# Liver versus brain proteome in mice colonized with a human gut microbiota (rows 1–311 of 7783)

Germ-free C57BL/6 mice were given stool from a human donor by oral gavage and kept for two weeks before liver and brain were collected from the same animals. Proteins from each whole tissue were digested, labelled with isobaric tandem mass tags and measured together in one multiplexed experiment. Liver is compared here with brain.

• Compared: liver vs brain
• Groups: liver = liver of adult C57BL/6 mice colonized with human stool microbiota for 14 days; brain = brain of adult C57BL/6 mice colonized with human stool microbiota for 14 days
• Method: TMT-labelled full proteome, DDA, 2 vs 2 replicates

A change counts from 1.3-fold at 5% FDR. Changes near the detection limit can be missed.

Of 10973 proteins tested, 3830 were higher and 3953 lower in “liver” than in “brain”.

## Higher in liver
• Slc10a1, Hepatic sodium/bile acid cotransporter [O08705]; 22×, 2/2 agree
• Fabp1, Fatty acid-binding protein, liver [P12710]; 19×, 2/2 agree
• Akr1c6, Estradiol 17 beta-dehydrogenase 5 [P70694]; 18×, 2/2 agree
• Adh1, Alcohol dehydrogenase 1 [P00329]; 16×, 2/2 agree
• Gsta3, Glutathione S-transferase A3 [P30115]; 16×, 2/2 agree
• Rdh9, Cis-retinol/androgen dehydrogenase type 3 [Q8K5C8]; 16×, 2/2 agree
• Rgn, Regucalcin [Q64374]; 15×, 2/2 agree
• Cps1, Carbamoyl-phosphate synthase [ammonia], mitochondrial [Q8C196]; 15×, 2/2 agree
• Bhmt, Betaine--homocysteine S-methyltransferase 1 [O35490]; 15×, 2/2 agree
• Sult1a1, Sulfotransferase 1A1 [P52840]; 15×, 2/2 agree
• Ugt2b1, UDP-glucuronosyltransferase [Q8R084]; 15×, 2/2 agree
• Gnmt, Glycine N-methyltransferase [Q9QXF8]; 14×, 2/2 agree
• Rdh7, Retinol dehydrogenase 7 [O88451]; 14×, 2/2 agree
• Hmgcs2, Hydroxymethylglutaryl-CoA synthase, mitochondrial [P54869]; 14×, 2/2 agree
• Otc, Ornithine transcarbamylase, mitochondrial [P11725]; 14×, 2/2 agree
• Ca3, Carbonic anhydrase 3 [P16015]; 14×, 2/2 agree
• Sds, L-serine dehydratase/L-threonine deaminase [Q8VBT2]; 14×, 2/2 agree
• Hoga1, 4-hydroxy-2-oxoglutarate aldolase, mitochondrial [Q9DCU9]; 13×, 2/2 agree
• Gchfr, GTP cyclohydrolase 1 feedback regulatory protein [P99025]; 13×, 2/2 agree
• Ces3b, Carboxylesterase 3B [Q8VCU1]; 13×, 2/2 agree
• Minar2, Major intrinsically disordered NOTCH2-binding receptor 1-like homolog [Q8C4X7]; 13×, 2/2 agree
• Ugt2b36, UDP-glucuronosyltransferase [Q3UEP4]; 13×, 2/2 agree
• Agpat2, 1-acyl-sn-glycerol-3-phosphate acyltransferase beta [Q8K3K7]; 13×, 2/2 agree
• Kynu, Kynureninase [Q9CXF0]; 12×, 2/2 agree
• Mttp, Microsomal triglyceride transfer protein large subunit [O08601]; 12×, 2/2 agree
• Gulo, L-gulonolactone oxidase [P58710]; 12×, 2/2 agree
• Ugt1a1, UDP-glucuronosyltransferase 1A1 [Q63886]; 12×, 2/2 agree
• Mat1a, S-adenosylmethionine synthase isoform type-1 [Q91X83]; 12×, 2/2 agree
• Hpd, 4-hydroxyphenylpyruvate dioxygenase [P49429]; 12×, 2/2 agree
• Krt18, Keratin, type I cytoskeletal 18 [P05784]; 12×, 2/2 agree
• Cyp2a12, Cytochrome P450 2A12 [P56593]; 12×, 2/2 agree
• Ugt2b34, UDP-glucuronosyltransferase [Q8K154]; 12×, 2/2 agree
• Sephs2, Selenide, water dikinase 2 [P97364]; 12×, 2/2 agree
• Akr1c14, 3-alpha-hydroxysteroid dehydrogenase type 1 [Q91WT7]; 12×, 2/2 agree
• Urah, 5-hydroxyisourate hydrolase [Q9CRB3]; 12×, 2/2 agree
• Pah, Phenylalanine-4-hydroxylase [P16331]; 11×, 2/2 agree
• Cth, Cystathionine gamma-lyase [Q8VCN5]; 11×, 2/2 agree
• Ugt2a3, UDP-glucuronosyltransferase 2A3 [Q8BWQ1]; 11×, 2/2 agree
• Asgr1, Asialoglycoprotein receptor 1 [P34927]; 11×, 2/2 agree
• Ftcd, Formimidoyltransferase-cyclodeaminase [Q91XD4]; 11×, 2/2 agree
• Gstm6, Glutathione S-transferase Mu 6 [O35660]; 11×, 2/2 agree
• Cyp3a13, Cytochrome P450 3A13 [Q64464]; 11×, 2/2 agree
• Cyp2c50, Cytochrome P450 2C50 [Q91X77]; 11×, 2/2 agree
• Fmo5, Flavin-containing monooxygenase 5 [P97872]; 11×, 2/2 agree
• Cela1, Chymotrypsin-like elastase family member 1 [Q91X79]; 11×, 2/2 agree
• Ces1e, Carboxylesterase 1E [Q64176]; 11×, 2/2 agree
• Ass1, Argininosuccinate synthase [P16460]; 11×, 2/2 agree
• Slc2a2, Solute carrier family 2, facilitated glucose transporter member 2 [P14246]; 11×, 2/2 agree
• Acaa1b, 3-ketoacyl-CoA thiolase B, peroxisomal [Q8VCH0]; 11×, 2/2 agree
• Pklr, Pyruvate kinase PKLR [P53657]; 11×, 2/2 agree
• Mup10, Major urinary protein 10 [A2BIN1]; 11×, 2/2 agree
• Cyp4a12b, Cytochrome P450 4A12B [A2A974]; 11×, 2/2 agree
• Aldh1a1, Aldehyde dehydrogenase 1A1 [P24549]; 11×, 2/2 agree
• Ces2e, Pyrethroid hydrolase Ces2e [Q8BK48]; 11×, 2/2 agree
• Asl, Argininosuccinate lyase [Q91YI0]; 11×, 2/2 agree
• Cyp8b1, 7-alpha-hydroxycholest-4-en-3-one 12-alpha-hydroxylase [O88962]; 11×, 2/2 agree
• Pon1, Serum paraoxonase/arylesterase 1 [P52430]; 11×, 2/2 agree
• Ces3a, Carboxylesterase 3A [Q63880]; 11×, 2/2 agree
• Cyp2d9, Cytochrome P450 2D9 [P11714]; 11×, 2/2 agree
• Slc27a5, Long-chain fatty acid transport protein 5 [Q4LDG0]; 10×, 2/2 agree
• Clps, Colipase [Q9CQC2]; 10×, 2/2 agree
• Gm4951, Interferon-gamma-inducible GTPase Ifgga2 protein [Q3UED7]; 10×, 2/2 agree
• Shmt1, Serine hydroxymethyltransferase, cytosolic [P50431]; 10×, 2/2 agree
• Acaa2, 3-ketoacyl-CoA thiolase, mitochondrial [Q8BWT1]; 10×, 2/2 agree
• Pbld1, Phenazine biosynthesis-like domain-containing protein 1 [Q9DCG6]; 10×, 2/2 agree
• Asgr2, Asialoglycoprotein receptor 2 [P24721]; 10×, 2/2 agree
• Uox, Uricase [P25688]; 10×, 2/2 agree
• Pcbd1, Pterin-4-alpha-carbinolamine dehydratase [P61458]; 10×, 2/2 agree
• Sord, Sorbitol dehydrogenase [Q64442]; 10×, 2/2 agree
• Uroc1, Urocanate hydratase [Q8VC12]; 10×, 2/2 agree
• Amdhd1, Probable imidazolonepropionase [Q9DBA8]; 10×, 2/2 agree
• Cyp1a2, Cytochrome P450 1A2 [P00186]; 10×, 2/2 agree
• Aox3, Aldehyde oxidase 3 [G3X982]; 10×, 2/2 agree
• Khk, Ketohexokinase [P97328]; 10×, 2/2 agree
• Ugt2b35, UDP-glucuronosyltransferase [Q8BJL9]; 10×, 2/2 agree
• Gstp1, Glutathione S-transferase P 1 [P19157]; 10×, 2/2 agree
• Tmt1b, Thiol S-methyltransferase TMT1B [Q9DD20]; 10×, 2/2 agree
• Mup3, Major urinary protein 3 [P04939]; 9.9×, 2/2 agree
• Cyp2d26, Cytochrome P450 2D26 [Q8CIM7]; 9.9×, 2/2 agree
• Sec14l4, SEC14-like protein 4 [Q8R0F9]; 9.9×, 2/2 agree
• Ctsh, Pro-cathepsin H [P49935]; 9.8×, 2/2 agree
• Arg1, Arginase-1 [Q61176]; 9.8×, 2/2 agree
• Ugt2b38, UDP glucuronosyltransferase 2 family, polypeptide B38 [Q91WH2]; 9.8×, 2/2 agree
• Tlcd2, TLC domain-containing protein 2 [Q8VC26]; 9.8×, 2/2 agree
• Ttc36, Tetratricopeptide repeat protein 36 [Q8VBW8]; 9.7×, 2/2 agree
• Ahcy, Adenosylhomocysteinase [P50247]; 9.7×, 2/2 agree
• Ces1d, Carboxylesterase 1D [Q8VCT4]; 9.7×, 2/2 agree
• Cyp4a12a, Cytochrome P450 4A12A [Q91WL5]; 9.6×, 2/2 agree
• Cyp2c69, Cytochrome P450, family 2, subfamily c, polypeptide 69 [E9PXC3]; 9.6×, 2/2 agree
• Soat2, Sterol O-acyltransferase 2 [O88908]; 9.6×, 2/2 agree
• Pnlip, Pancreatic triacylglycerol lipase [Q6P8U6]; 9.6×, 2/2 agree
• Ces2a, Pyrethroid hydrolase Ces2a [Q8QZR3]; 9.6×, 2/2 agree
• Srd5a1, 3-oxo-5-alpha-steroid 4-dehydrogenase 1 [Q68FF9]; 9.6×, 2/2 agree
• Cyp4a14, Cytochrome P450 4A14 [O35728]; 9.6×, 2/2 agree
• Kmo, Kynurenine 3-monooxygenase [Q91WN4]; 9.5×, 2/2 agree
• Scp2, Sterol carrier protein 2 [P32020]; 9.5×, 2/2 agree
• Cyp2a5, Cytochrome P450 2A5 [P20852]; 9.5×, 2/2 agree
• Pigr, Polymeric immunoglobulin receptor [O70570]; 9.4×, 2/2 agree
• Adh4, All-trans-retinol dehydrogenase [NAD(+)] ADH4 [Q9QYY9]; 9.3×, 2/2 agree
• Acsm1, Acyl-coenzyme A synthetase ACSM1, mitochondrial [Q91VA0]; 9.3×, 2/2 agree
• Akr1c13, Aldo-keto reductase family 1 member C13 [Q8VC28]; 9.3×, 2/2 agree
• Acsl1, Long-chain-fatty-acid--CoA ligase 1 [P41216]; 9.3×, 2/2 agree
• Ugt1a9, UDP-glucuronosyltransferase 1A9 [Q62452]; 9.3×, 2/2 agree
• Ttpa, Alpha-tocopherol transfer protein [Q8BWP5]; 9.3×, 2/2 agree
• Dmgdh, Dimethylglycine dehydrogenase, mitochondrial [Q9DBT9]; 9.3×, 2/2 agree
• Cyp2e1, Cytochrome P450 2E1 [Q05421]; 9.3×, 2/2 agree
• Cpb1, carboxypeptidase B1 (Tissue) [B2RS76]; 9.3×, 2/2 agree
• Hao1, 2-Hydroxyacid oxidase 1 [Q9WU19]; 9.2×, 2/2 agree
• Cyp2f2, Cytochrome P450 2F2 [P33267]; 9.2×, 2/2 agree
• Cyp7a1, Cytochrome P450 7A1 [Q64505]; 9.1×, 2/2 agree
• Aqp8, Aquaporin-8 [P56404]; 9.1×, 2/2 agree
• Lipa, Lysosomal acid lipase/cholesteryl ester hydrolase [Q9Z0M5]; 9.1×, 2/2 agree
• Selenbp2, Selenium-binding protein 2 [Q63836]; 9.1×, 2/2 agree
• Comt, Catechol O-methyltransferase [O88587]; 9.1×, 2/2 agree
• Hsd17b2, Estradiol 17-beta-dehydrogenase 2 [P51658]; 9×, 2/2 agree
• Gstz1, Maleylacetoacetate isomerase [Q9WVL0]; 9×, 2/2 agree
• Cyp2c29, Cytochrome P450 2C29 [Q64458]; 9×, 2/2 agree
• Nkd1, Protein naked cuticle homolog 1 [Q99MH6]; 9×, 2/2 agree
• Aldh2, Aldehyde dehydrogenase, mitochondrial [P47738]; 8.9×, 2/2 agree
• Nudt7, Peroxisomal coenzyme A diphosphatase NUDT7 [Q99P30]; 8.9×, 2/2 agree
• Gpx1, Glutathione peroxidase 1 [P11352]; 8.8×, 2/2 agree
• Inmt, Indolethylamine N-methyltransferase [P40936]; 8.8×, 2/2 agree
• Urad, 2-oxo-4-hydroxy-4-carboxy-5-ureidoimidazoline decarboxylase [Q283N4]; 8.7×, 2/2 agree
• Qprt, Nicotinate-nucleotide pyrophosphorylase [carboxylating] [Q91X91]; 8.7×, 2/2 agree
• Pygl, Glycogen phosphorylase, liver form [Q9ET01]; 8.7×, 2/2 agree
• Pnliprp2, Pancreatic lipase-related protein 2 [P17892]; 8.7×, 2/2 agree
• Hgd, Homogentisate 1,2-dioxygenase [O09173]; 8.7×, 2/2 agree
• Aldh1l1, Cytosolic 10-formyltetrahydrofolate dehydrogenase [Q8R0Y6]; 8.6×, 2/2 agree
• Lect2, Leukocyte cell-derived chemotaxin-2 [O88803]; 8.6×, 2/2 agree
• Ca5a, Carbonic anhydrase 5A, mitochondrial [P23589]; 8.6×, 2/2 agree
• Tkfc, Triokinase/FMN cyclase [Q8VC30]; 8.6×, 2/2 agree
• Cyp2d10, Cytochrome P450 2D10 [P24456]; 8.6×, 2/2 agree
• Cat, Catalase [P24270]; 8.5×, 2/2 agree
• Abcb11, Bile salt export pump [Q9QY30]; 8.5×, 2/2 agree
• Ephx2, Bifunctional epoxide hydrolase 2 [P34914]; 8.5×, 2/2 agree
• Mgst1, Microsomal glutathione S-transferase 1 [Q91VS7]; 8.5×, 2/2 agree
• Ugt1a6b, UDP-glucuronosyltransferase [K9J7B2]; 8.5×, 2/2 agree
• Podxl2, Podocalyxin-like protein 2 [Q8CAE9]; 8.5×, 2/2 agree
• Mbl2, Mannose-binding protein C [P41317]; 8.5×, 2/2 agree
• Apom, Apolipoprotein M [Q9Z1R3]; 8.4×, 2/2 agree
• Slc38a4, Sodium-coupled neutral amino acid transporter 4 [Q8R1S9]; 8.4×, 2/2 agree
• Abhd14b, Putative protein-lysine deacylase ABHD14B [Q8VCR7]; 8.4×, 2/2 agree
• Dpyd, Dihydropyrimidine dehydrogenase [NADP(+)] [Q8CHR6]; 8.4×, 2/2 agree
• Cyp4f15, Cytochrome P450 CYP4F15 [Q99N18]; 8.4×, 2/2 agree
• Cpa1, Carboxypeptidase A1 [Q7TPZ8]; 8.3×, 2/2 agree
• Sardh, Sarcosine dehydrogenase, mitochondrial [Q99LB7]; 8.3×, 2/2 agree
• Agxt, Alanine--glyoxylate aminotransferase [O35423]; 8.3×, 2/2 agree
• A1cf, APOBEC1 complementation factor [Q5YD48]; 8.2×, 2/2 agree
• Nags, N-acetylglutamate synthase, mitochondrial [Q8R4H7]; 8.2×, 2/2 agree
• Cyp2c67, Cytochrome P450, family 2, subfamily c, polypeptide 67 [Q569X9]; 8.2×, 2/2 agree
• Hal, Histidine ammonia-lyase [P35492]; 8.1×, 2/2 agree
• P4hb, Protein disulfide-isomerase [P09103]; 8.1×, 2/2 agree
• Steap4, Metalloreductase STEAP4 [Q923B6]; 8.1×, 2/2 agree
• Aldh8a1, 2-aminomuconic semialdehyde dehydrogenase [Q8BH00]; 8.1×, 2/2 agree
• Fdx1, Adrenodoxin, mitochondrial [P46656]; 8×, 2/2 agree

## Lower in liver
• Prr7, Proline-rich protein 7 [Q3V0I2]; 24×, 2/2 agree
• Sncb, Beta-synuclein [Q91ZZ3]; 24×, 2/2 agree
• Syp, Synaptophysin [Q62277]; 22×, 2/2 agree
• Basp1, Brain acid soluble protein 1 [Q91XV3]; 19×, 2/2 agree
• Mbp, Myelin basic protein [P04370]; 18×, 2/2 agree
• Nrgn, Neurogranin [P60761]; 18×, 2/2 agree
• Plp1, Myelin proteolipid protein [P60202]; 18×, 2/2 agree
• Syt13, Synaptotagmin-13 [Q9EQT6]; 18×, 2/2 agree
• Ly6h, Lymphocyte antigen 6H [Q9WUC3]; 17×, 2/2 agree
• Gap43, Neuromodulin [P06837]; 16×, 2/2 agree
• Nefl, Neurofilament light polypeptide [P08551]; 16×, 2/2 agree
• Nipa1, Magnesium transporter NIPA1 [Q8BHK1]; 16×, 2/2 agree
• Amph, Amphiphysin [Q7TQF7]; 15×, 2/2 agree
• Slc2a3, Solute carrier family 2, facilitated glucose transporter member 3 [P32037]; 15×, 2/2 agree
• Cadm2, Cell adhesion molecule 2 [Q8BLQ9]; 14×, 2/2 agree
• Pcp4, Calmodulin regulator protein PCP4 [P63054]; 14×, 2/2 agree
• Stx1b, Syntaxin-1B [P61264]; 14×, 2/2 agree
• Spock1, Testican-1 [Q62288]; 14×, 2/2 agree
• Gng4, Guanine nucleotide-binding protein G(I)/G(S)/G(O) subunit gamma-4 [P50153]; 14×, 2/2 agree
• Cend1, Cell cycle exit and neuronal differentiation protein 1 [Q9JKC6]; 13×, 2/2 agree
• Snca, Alpha-synuclein [O55042]; 13×, 2/2 agree
• Prrt2, Proline-rich transmembrane protein 2 [E9PUL5]; 13×, 2/2 agree
• Slc1a3, Excitatory amino acid transporter 1 [P56564]; 13×, 2/2 agree
• Sv2b, Synaptic vesicle glycoprotein 2B [Q8BG39]; 13×, 2/2 agree
• Sst, Somatostatin [P60041]; 13×, 2/2 agree
• Eno2, Gamma-enolase [P17183]; 13×, 2/2 agree
• Slc6a11, Sodium- and chloride-dependent GABA transporter 3 [P31650]; 13×, 2/2 agree
• Uchl1, Ubiquitin carboxyl-terminal hydrolase isozyme L1 [Q9R0P9]; 13×, 2/2 agree
• Tceal5, Transcription elongation factor A protein-like 5 [Q8CCT4]; 13×, 2/2 agree
• Prnp, Major prion protein [P04925]; 13×, 2/2 agree
• Camk2a, Calcium/calmodulin-dependent protein kinase type II subunit alpha [P11798]; 13×, 2/2 agree
• Ina, Alpha-internexin [P46660]; 13×, 2/2 agree
• Syt1, Synaptotagmin-1 [P46096]; 13×, 2/2 agree
• Hpca, Neuron-specific calcium-binding protein hippocalcin [P84075]; 12×, 2/2 agree
• Nefm, Neurofilament medium polypeptide [P08553]; 12×, 2/2 agree
• Kcnj9, G protein-activated inward rectifier potassium channel 3 [P48543]; 12×, 2/2 agree
• Mlc1, Membrane protein MLC1 [Q8VHK5]; 12×, 2/2 agree
• Tceal3, Transcription elongation factor A protein-like 3 [Q8R0A5]; 12×, 2/2 agree
• Camkv, CaM kinase-like vesicle-associated protein [Q3UHL1]; 12×, 2/2 agree
• Calb2, Calretinin [Q08331]; 12×, 2/2 agree
• Cnp, 2',3'-cyclic-nucleotide 3'-phosphodiesterase [P16330]; 12×, 2/2 agree
• Pfn2, Profilin-2 [Q9JJV2]; 12×, 2/2 agree
• Ckb, Creatine kinase B-type [Q04447]; 12×, 2/2 agree
• Sv2a, Synaptic vesicle glycoprotein 2A [Q9JIS5]; 12×, 2/2 agree
• Ntm, Neurotrimin [Q99PJ0]; 12×, 2/2 agree
• Tspan2, Tetraspanin-2 [Q922J6]; 12×, 2/2 agree
• Pcsk1n, ProSAAS [Q9QXV0]; 12×, 2/2 agree
• Stxbp1, Syntaxin-binding protein 1 [O08599]; 12×, 2/2 agree
• Marchf9, E3 ubiquitin-protein ligase MARCHF9 [Q3TZ87]; 12×, 2/2 agree
• Fxyd7, FXYD domain-containing ion transport regulator 7 [P59648]; 12×, 2/2 agree
• Nlgn3, Neuroligin-3 [Q8BYM5]; 12×, 2/2 agree
• Nefh, Neurofilament heavy polypeptide [P19246]; 11×, 2/2 agree
• Atp6v1g2, V-type proton ATPase subunit G 2 [Q9WTT4]; 11×, 2/2 agree
• Syn1, Synapsin-1 [O88935]; 11×, 2/2 agree
• Fbxo2, F-box only protein 2 [Q80UW2]; 11×, 2/2 agree
• Gad2, Glutamate decarboxylase 2 [P48320]; 11×, 2/2 agree
• Cspg5, Chondroitin sulfate proteoglycan 5 [Q71M36]; 11×, 2/2 agree
• Pcp4l1, Purkinje cell protein 4-like protein 1 [Q6W8Q3]; 11×, 2/2 agree
• Tagln3, Transgelin-3 [Q9R1Q8]; 11×, 2/2 agree
• Ptn, Pleiotrophin [P63089]; 11×, 2/2 agree
• Ticrr, Treslin [Q8BQ33]; 11×, 2/2 agree
• Tspan7, Tetraspanin-7 [Q62283]; 11×, 2/2 agree
• Vamp1, Vesicle-associated membrane protein 1 [Q62442]; 11×, 2/2 agree
• Slc6a1, Sodium- and chloride-dependent GABA transporter 1 [P31648]; 10×, 2/2 agree
• Grm1, Metabotropic glutamate receptor 1 [P97772]; 10×, 2/2 agree
• Kcnab2, Voltage-gated potassium channel subunit beta-2 [P62482]; 10×, 2/2 agree
• Gabrb2, Gamma-aminobutyric acid receptor subunit beta-2 [P63137]; 10×, 2/2 agree
• Slc17a7, Vesicular glutamate transporter 1 [Q3TXX4]; 10×, 2/2 agree
• Vamp2, Vesicle-associated membrane protein 2 [P63044]; 10×, 2/2 agree
• Atp2b2, Plasma membrane calcium-transporting ATPase 2 [Q9R0K7]; 10×, 2/2 agree
• Ptprz1, Receptor-type tyrosine-protein phosphatase zeta [B9EKR1]; 10×, 2/2 agree
• Gabra1, Gamma-aminobutyric acid receptor subunit alpha-1 [P62812]; 10×, 2/2 agree
• P0C913, Overexpressed in colon carcinoma 1 protein homolog; 10×, 2/2 agree
• Tppp3, Tubulin polymerization-promoting protein family member 3 [Q9CRB6]; 10×, 2/2 agree
• Eef1a2, Elongation factor 1-alpha 2 [P62631]; 9.9×, 2/2 agree
• Map1lc3b, Microtubule-associated protein 1 light chain 3 beta [Q9CQV6]; 9.9×, 2/2 agree
• Prelid3a, PRELI domain containing protein 3A [Q8VE85]; 9.9×, 2/2 agree
• Slc12a5, Solute carrier family 12 member 5 [Q91V14]; 9.8×, 2/2 agree
• Mog, Myelin-oligodendrocyte glycoprotein [Q61885]; 9.8×, 2/2 agree
• Ppp3ca, Protein phosphatase 3 catalytic subunit alpha [P63328]; 9.7×, 2/2 agree
• Dpysl2, Dihydropyrimidinase-related protein 2 [O08553]; 9.7×, 2/2 agree
• Camk2b, Calcium/calmodulin-dependent protein kinase type II subunit beta [P28652]; 9.6×, 2/2 agree
• Dnajc5, DnaJ homolog subfamily C member 5 [P60904]; 9.6×, 2/2 agree
• Cnrip1, CB1 cannabinoid receptor-interacting protein 1 [Q5M8N0]; 9.6×, 2/2 agree
• Negr1, Neuronal growth regulator 1 [Q80Z24]; 9.6×, 2/2 agree
• Hk1, Hexokinase-1 [P17710]; 9.6×, 2/2 agree
• Rap2b, Ras-related protein Rap-2b [P61226]; 9.5×, 2/2 agree
• Ppp3r1, Calcineurin subunit B type 1 [Q63810]; 9.5×, 2/2 agree
• Crmp1, Dihydropyrimidinase-related protein 1 [P97427]; 9.5×, 2/2 agree
• Rhbdl1, Rhomboid-related protein 1 [Q8VC82]; 9.5×, 2/2 agree
• Atp1a2, Sodium/potassium-transporting ATPase subunit alpha-2 [Q6PIE5]; 9.4×, 2/2 agree
• Dnm1, Dynamin-1 [P39053]; 9.4×, 2/2 agree
• Pdxp, Chronophin [P60487]; 9.4×, 2/2 agree
• Syt7, Synaptotagmin-7 [Q9R0N7]; 9.4×, 2/2 agree
• Ppp1r1b, Protein phosphatase 1 regulatory subunit 1B [Q60829]; 9.3×, 2/2 agree
• Chrm2, Muscarinic acetylcholine receptor M2 [Q9ERZ4]; 9.3×, 2/2 agree
• Gabrg2, Gamma-aminobutyric acid receptor subunit gamma-2 [P22723]; 9.3×, 2/2 agree
• Syt2, Synaptotagmin-2 [P46097]; 9.3×, 2/2 agree
• Gnb5, Guanine nucleotide-binding protein subunit beta-5 [P62881]; 9.3×, 2/2 agree
• Samd12, Sterile alpha motif domain-containing protein 12 [Q0VE29]; 9.2×, 2/2 agree
• Ncam1, Neural cell adhesion molecule 1 [P13595]; 9.2×, 2/2 agree
• Gng13, Guanine nucleotide-binding protein G(I)/G(S)/G(O) subunit gamma-13 [Q9JMF3]; 9.2×, 2/2 agree
• Svip, Small VCP/p97-interacting protein [Q3UZP4]; 9.2×, 2/2 agree
• Smim18, Small integral membrane protein 18 [J3QNP2]; 9.2×, 2/2 agree
• Pvalb, Parvalbumin alpha [P32848]; 9.1×, 2/2 agree
• Marcks, Myristoylated alanine-rich C-kinase substrate [P26645]; 9.1×, 2/2 agree
• Gfap, Glial fibrillary acidic protein [P03995]; 9.1×, 2/2 agree
• Vat1l, Synaptic vesicle membrane protein VAT-1 homolog-like [Q80TB8]; 9.1×, 2/2 agree
• Slc25a4, ADP/ATP translocase 1 [P48962]; 9.1×, 2/2 agree
• Olfm1, Noelin [O88998]; 9.1×, 2/2 agree
• Sparcl1, SPARC-like protein 1 [P70663]; 9.1×, 2/2 agree
• Scn2b, Sodium channel regulatory subunit beta-2 [Q56A07]; 9.1×, 2/2 agree
• Tmem178b, Transmembrane protein 178B [A0A5F8MQ13]; 9×, 2/2 agree
• Hpcal4, Hippocalcin-like protein 4 [Q8BGZ1]; 9×, 2/2 agree
• Map2, Microtubule-associated protein 2 [P20357]; 9×, 2/2 agree
• Tmem35a, Novel acetylcholine receptor chaperone [Q9D328]; 9×, 2/2 agree
• Pkia, cAMP-dependent protein kinase inhibitor alpha [P63248]; 9×, 2/2 agree
• Cdh13, Cadherin-13 [Q9WTR5]; 9×, 2/2 agree
• Igsf8, Immunoglobulin superfamily member 8 [Q8R366]; 9×, 2/2 agree
• Rab15, Ras-related protein Rab-15 [Q8K386]; 8.9×, 2/2 agree
• Scn4b, Sodium channel regulatory subunit beta-4 [Q7M729]; 8.9×, 2/2 agree
• Obscn, Obscurin [A2AAJ9]; 8.9×, 2/2 agree
• Cplx1, Complexin-1 [P63040]; 8.9×, 2/2 agree
• Cldn11, Claudin-11 [Q60771]; 8.9×, 2/2 agree
• Aldoc, Fructose-bisphosphate aldolase C [P05063]; 8.8×, 2/2 agree
• Napb, Beta-soluble NSF attachment protein [P28663]; 8.8×, 2/2 agree
• Tmsb10, Thymosin beta-10 [Q6ZWY8]; 8.8×, 2/2 agree
• Sez6, Seizure protein 6 [Q7TSK2]; 8.8×, 2/2 agree
• Adra2a, Alpha-2A adrenergic receptor [Q01338]; 8.5×, 2/2 agree
• Ndrg4, Protein NDRG4 [Q8BTG7]; 8.5×, 2/2 agree
• Tuba1a, Tubulin alpha-1A chain [P68369]; 8.5×, 2/2 agree
• Snap25, Synaptosomal-associated protein 25 [P60879]; 8.5×, 2/2 agree
• Ak1, Adenylate kinase isoenzyme 1 [Q9R0Y5]; 8.5×, 2/2 agree
• Nxph1, Neurexophilin-1 [Q61200]; 8.5×, 2/2 agree
• Sox21, Transcription factor SOX-21 [Q811W0]; 8.4×, 2/2 agree
• Gnb1, Guanine nucleotide-binding protein G(I)/G(S)/G(T) subunit beta-1 [P62874]; 8.4×, 2/2 agree
• Adap1, ArfGAP with dual PH domains 1 [E9PY16]; 8.4×, 2/2 agree
• Bcas1, Breast carcinoma-amplified sequence 1 homolog [Q80YN3]; 8.4×, 2/2 agree
• Ckmt1, Creatine kinase U-type, mitochondrial [P30275]; 8.4×, 2/2 agree
• Opcml, Opioid-binding protein/cell adhesion molecule-like [G5E8G3]; 8.4×, 2/2 agree
• Map1b, Microtubule-associated protein 1B [P14873]; 8.4×, 2/2 agree
• Akap5, A-kinase anchor protein 5 [D3YVF0]; 8.4×, 2/2 agree
• Sh3gl2, Endophilin-A1 [Q62420]; 8.3×, 2/2 agree
• Gng2, Guanine nucleotide-binding protein G(I)/G(S)/G(O) subunit gamma-2 [P63213]; 8.3×, 2/2 agree
• Slc30a3, Probable proton-coupled zinc antiporter SLC30A3 [P97441]; 8.3×, 2/2 agree
• Gng3, Guanine nucleotide-binding protein G(I)/G(S)/G(O) subunit gamma-3 [P63216]; 8.3×, 2/2 agree
• Lysmd2, LysM and putative peptidoglycan-binding domain-containing protein 2 [Q9D7V2]; 8.3×, 2/2 agree
• Gjc3, Gap junction gamma-3 protein [Q921C1]; 8.3×, 2/2 agree
• Septin5, Septin-5 [Q9Z2Q6]; 8.3×, 2/2 agree
• Pllp, Plasmolipin [Q9DCU2]; 8.3×, 2/2 agree
• Plcxd3, PI-PLC X domain-containing protein 3 [Q8BLJ3]; 8.3×, 2/2 agree
• Palm, Paralemmin-1 [Q9Z0P4]; 8.2×, 2/2 agree
• Nptn, Neuroplastin [P97300]; 8.2×, 2/2 agree
• Nol3, Nucleolar protein 3 [Q9D1X0]; 8.1×, 2/2 agree
• Prkcg, Protein kinase C gamma type [P63318]; 8.1×, 2/2 agree
• Cplx2, Complexin-2 [P84086]; 8.1×, 2/2 agree

The liver side reflects hepatocyte metabolism: the bile acid importer Slc10a1, the urea cycle enzymes Cps1 and Otc, methionine-cycle enzymes Bhmt and Gnmt, and drug-conjugating sulfotransferases and UDP-glucuronosyltransferases. The brain side holds presynaptic proteins (Syp, Snca, Sncb, Stx1b, Sv2b), the neuropeptide somatostatin and myelin proteins Mbp and Plp1. Isobaric tags compress large ratios, so the folds understate the real differences between the tissues.